== Apoo – MICOS complex subunit Mic26 in Mus musculus (entries 1 to 182 of 365) ==

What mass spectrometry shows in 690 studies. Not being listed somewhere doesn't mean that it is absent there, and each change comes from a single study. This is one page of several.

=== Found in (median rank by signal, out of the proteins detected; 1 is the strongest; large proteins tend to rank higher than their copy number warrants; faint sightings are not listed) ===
mini-oocytes | #210 of 6000 (1 study)
right ventricle | #250 of 4800 (4 studies, 190 to 390)
left ventricle | #250 of 4700 (6 studies, 170 to 470)
adipose tissue | #330 of 6500 (1 study)
hippocampal CA pyramidal cell layer | #250 of 3800 (1 study)
late 2-cell embryo | #300 of 5200 (2 studies, 280 to 320)
late 1-cell embryo | #350 of 5200 (2 studies, 320 to 390)
MII oocytes | #390 of 5200 (3 studies, 260 to 450)
sperm | #350 of 4200 (3 studies, 110 to 1300)
heart | #320 of 3300 (39 studies, middle half 240 to 600)
dentate gyrus granule cell layer | #340 of 3700 (1 study)
left atrium | #410 of 5300 (2 studies, 180 to 640)
heart infarct border zone | #310 of 2900 (1 study)
right atrium | #430 of 5500 (2 studies, 190 to 680)
extensor digitorum longus muscle | #340 of 3400 (2 studies, 280 to 410)
brown adipose tissue | #440 of 3800 (12 studies, middle half 270 to 650)
kidney tubules | #550 of 6100 (2 studies, 460 to 650)
gastrocnemius muscle | #400 of 2700 (7 studies, 250 to 480)
cardiomyocytes | #310 of 1600 (4 studies, 270 to 1500)
heart left ventricle | #400 of 2500 (8 studies, middle half 320 to 670)
full-grown oocytes | #450 of 3200 (2 studies, 280 to 610)
soleus muscle | #410 of 2700 (9 studies, middle half 280 to 470)
tibialis anterior muscle | #350 of 1900 (4 studies, 260 to 460)
intestinal epithelial cells | #680 of 7300 (1 study)
skeletal muscle | #460 of 3200 (17 studies, middle half 380 to 870)
frontal cortex | #540 of 4200 (3 studies, 460 to 1600)
2-cell embryo | #360 of 1800 (2 studies, 330 to 400)
hypothalamus | #620 of 5000 (8 studies, middle half 460 to 880)
germinal vesicle oocytes | #550 of 3800 (2 studies, 500 to 600)
brainstem | #630 of 5000 (2 studies, 590 to 680)
4-cell embryo | #370 of 1700 (4 studies, 320 to 410)
gastric epithelial cells | #600 of 4400 (1 study)
morula | #450 of 2400 (4 studies, 250 to 500)
skeletal muscle fibers | #360 of 1500 (3 studies, 120 to 360)
1-cell embryo | #420 of 2000 (2 studies, 370 to 480)
8-cell embryo | #420 of 1900 (4 studies, 300 to 450)
primary neurons | #920 of 9200 (1 study)
dentate gyrus | #600 of 3800 (2 studies, 440 to 760)
stomach | #870 of 7700 (3 studies, 770 to 2100)
cardiac outflow tract | #790 of 6200 (1 study)
dorsal root ganglion | #890 of 7900 (3 studies, 640 to 1300)
brain endothelial cells | #720 of 4900 (4 studies, 580 to 950)
blastocyst | #670 of 4200 (5 studies, 490 to 1000)
hepatoma cells | #990 of 8600 (1 study)
cerebellum | #640 of 3600 (11 studies, middle half 520 to 1100)
plantaris muscle | #190 of 300 (1 study)
gonadal white adipocytes | #950 of 7600 (1 study)
metaphase II oocytes | #440 of 1600 (1 study)
corpus callosum | #800 of 5100 (2 studies, 670 to 940)
oocytes and preimplantation embryos | #580 of 2600 (1 study)
triceps brachii muscle | #520 of 2000 (1 study)
cerebral cortex | #830 of 5000 (13 studies, middle half 670 to 1400)
kidney | #850 of 5100 (27 studies, middle half 600 to 1100)
pancreas | #1000 of 7000 (3 studies, 700 to 1200)
circle of Willis | #760 of 4000 (1 study)
Y1 cells | #710 of 3400 (1 study)
Neuro-2a cells | #920 of 5200 (4 studies, 590 to 1300)
astrocytes | #1100 of 6800 (2 studies, 370 to 1800)
hippocampus | #840 of 4200 (43 studies, middle half 560 to 1100)
C2C12 myotubes | #820 of 3800 (3 studies, 92 to 1600)
cortical neurons | #990 of 5500 (7 studies, 790 to 5300)
pancreatic islets | #1000 of 5700 (6 studies, 370 to 1800)
striatum | #940 of 4700 (9 studies, middle half 790 to 1300)
MIN6 cells | #1000 of 5600 (2 studies, 810 to 1300)
oocytes | #630 of 2000 (7 studies, 230 to 940)
primary myoblasts | #1000 of 5000 (2 studies, 370 to 1600)
brain | #1000 of 5100 (39 studies, middle half 620 to 1500)
primary hepatocytes | #1000 of 4900 (2 studies)
small intestine epithelium | #940 of 4200 (2 studies, 500 to 1400)
Purkinje cells | #740 of 2600 (1 study)
medial prefrontal cortex | #710 of 2400 (1 study)
thoracic aorta | #1300 of 7900 (1 study)
hippocampal neurons | #1200 of 7300 (2 studies, 1200 to 1300)
muscle-tendon junction | #860 of 3400 (1 study)
rectus femoris muscle | #770 of 2700 (1 study)
spinal cord | #860 of 3300 (5 studies, 730 to 1200)
caudate putamen | #600 of 1500 (1 study)
J774A.1 cells | #1200 of 5900 (1 study)
abscess interface (Mus musculus with Staphylococcus aureus) | #760 of 2200 (1 study)
sciatic nerve | #1300 of 6400 (5 studies, 860 to 2300)
ventral tegmental area | #920 of 3200 (1 study)
kidney cortex | #680 of 1700 (2 studies, 590 to 760)
quadriceps muscle | #920 of 3100 (3 studies, 440 to 1000)
nucleus accumbens | #680 of 1700 (4 studies, 460 to 1200)
colon epithelium (Mus musculus with Citrobacter rodentium) | #1300 of 6300 (1 study)
medial forebrain bundle | #640 of 1500 (1 study)
forebrain excitatory neurons | #1100 of 4700 (1 study)
gonadal adipose tissue | #1300 of 6400 (1 study)
flexor digitorum brevis muscle | #700 of 1700 (1 study)
subcutaneous white adipose tissue | #1300 of 6100 (3 studies, 1300 to 1600)
GT1-7 cells | #1000 of 3700 (1 study)
diaphragm | #1400 of 6100 (1 study)
hepatocytes | #1100 of 3900 (5 studies, 540 to 3400)
ventral mesencephalon | #670 of 1500 (1 study)
subcutaneous adipose tissue | #1700 of 8700 (1 study)
aortic root | #900 of 2400 (1 study)
retina | #1200 of 4400 (13 studies, middle half 840 to 1300)
cortex | #1200 of 4200 (3 studies, 300 to 1400)
aorta | #1200 of 4000 (4 studies, 920 to 1800)
pancreatic cancer cells | #1500 of 7100 (1 study)
trachea | #660 of 1300 (1 study)
intestine | #1600 of 7800 (2 studies, 1400 to 1900)
spermatocytes | #1600 of 7000 (1 study)
paw skin | #1600 of 6900 (2 studies, 1100 to 2000)
large intestine | #1600 of 7300 (1 study)
visceral adipose tissue | #1800 of 8700 (1 study)
Paneth cells (Mus musculus with Salmonella enterica) | #1300 of 4600 (1 study)
pluripotent stem cells | #1600 of 7000 (1 study)
mixed forebrain culture | #1100 of 3300 (1 study)
small intestine | #1600 of 6900 (1 study)
embryonic cerebral cortex | #1500 of 6200 (2 studies, 1300 to 1700)
immortalized bone marrow-derived macrophages | #1500 of 5700 (2 studies)
RAW264.7 cells | #1400 of 5100 (4 studies, 1000 to 3000)
neural retina | #1600 of 6200 (2 studies, 1300 to 1800)
muscle stem cells | #1500 of 5900 (2 studies, 1100 to 2000)
KPK cells | #1200 of 3700 (1 study)
Paneth cells | #1400 of 4600 (1 study)
BV-2 cells | #1700 of 7100 (2 studies, 1500 to 1900)
superior mesenteric artery | #1000 of 2400 (1 study)
pancreatic epithelial cells | #1500 of 5400 (1 study)
thymus | #1900 of 7800 (3 studies, 960 to 2200)
liver | #1500 of 4900 (82 studies, middle half 1200 to 1900)
glomerulus | #1400 of 4200 (5 studies, 1000 to 1700)
3T3-L1 adipocytes | #1000 of 2200 (1 study)
KP-1 cells | #1300 of 3600 (1 study)
spinal cord stem cell cultures | #1500 of 4900 (1 study)
Hepa 1-6 cells | #1700 of 6100 (2 studies, 1700 to 1800)
IMG microglial cells | #1900 of 7700 (2 studies, 1600 to 2300)
jejunum | #1700 of 5400 (3 studies, 1600 to 3300)
C2C12 cells | #1800 of 6100 (2 studies, 1700 to 1900)
cerebral microvessels | #1100 of 2300 (1 study)
inhibitory forebrain neurons | #1400 of 3800 (1 study)
intestinal organoids | #1700 of 5300 (2 studies, 1000 to 2400)
MEF cells | #1700 of 5100 (1 study)
cultured microglia | #2000 of 7000 (1 study)
pelvis | #1900 of 6100 (1 study)
colon | #1800 of 5700 (6 studies, 1600 to 2200)
microglia | #1800 of 6000 (9 studies, middle half 1700 to 2000)
cortico-hippocampal neurons | #1500 of 3800 (1 study)
macrophages | #1800 of 5500 (2 studies)
glomeruli | #2400 of 9700 (1 study)
embryonic fibroblasts | #1900 of 6400 (19 studies, middle half 1700 to 2300)
liver-recruited macrophages | #1700 of 4600 (1 study)
intestinal crypts | #1500 of 3800 (2 studies, 980 to 2000)
neuroblastoma tumor | #2200 of 8200 (2 studies, 1200 to 3200)
CD8+ T cells | #2000 of 6700 (11 studies, middle half 1500 to 2400)
submandibular gland | #1600 of 3900 (1 study)
forearm bone | #2000 of 6400 (1 study)
BMA3.1A7 cells | #1900 of 5500 (1 study)
splenic red pulp macrophages | #2000 of 6400 (1 study)
motor cortex | #1200 of 2100 (1 study)
bone marrow-derived dendritic cells (Mus musculus with Murine coronavirus) | #1300 of 2600 (1 study)
thalamus | #1900 of 5200 (2 studies, 600 to 3200)
spinal cord neural stem cells | #1900 of 5400 (1 study)
kidney glomerulus | #2500 of 8800 (1 study)
prefrontal cortex | #2000 of 5600 (4 studies, 950 to 2600)
bone marrow-derived macrophages | #2100 of 6300 (5 studies, 1600 to 4900)
round spermatids | #2100 of 6100 (2 studies, 1500 to 2700)
bEnd.3 cells | #1900 of 5300 (2 studies, 1300 to 2600)
kidney (Mus musculus with Mouse kidney parvovirus) | #1200 of 2100 (1 study)
forebrain | #2300 of 7600 (1 study)
spleen | #2400 of 7500 (9 studies, middle half 2300 to 2600)
epididymal white adipose tissue | #2000 of 5500 (4 studies, 760 to 2600)
calvaria | #1900 of 4600 (1 study)
lung | #2200 of 6000 (16 studies, middle half 1600 to 2500)
embryo | #2000 of 5400 (2 studies, 300 to 3800)
ovary | #2300 of 6900 (2 studies, 2000 to 2600)
back skin | #1700 of 3600 (1 study)
LM3 cells | #2100 of 5800 (1 study)
cortical GFP-negative cells | #1800 of 3900 (2 studies, 1600 to 1900)
muscle | #1700 of 3500 (2 studies, 1100 to 2300)
olfactory bulb | #1700 of 3600 (3 studies, 750 to 2400)
femur | #2200 of 6200 (1 study)
γδT17 cells | #2200 of 6100 (1 study)
granulosa cells | #1600 of 3200 (1 study)
reticulocytes | #1300 of 1900 (1 study)
peritoneal macrophages | #2400 of 6800 (1 study)
kidney abscess (Mus musculus with Staphylococcus aureus) | #1300 of 2100 (1 study)
leukemia stem cells | #2300 of 6100 (2 studies, 2100 to 2400)
EpH4 cells | #1200 of 1800 (1 study)
cecum | #1900 of 4200 (1 study)
hematopoietic progenitor cells | #2400 of 6600 (1 study)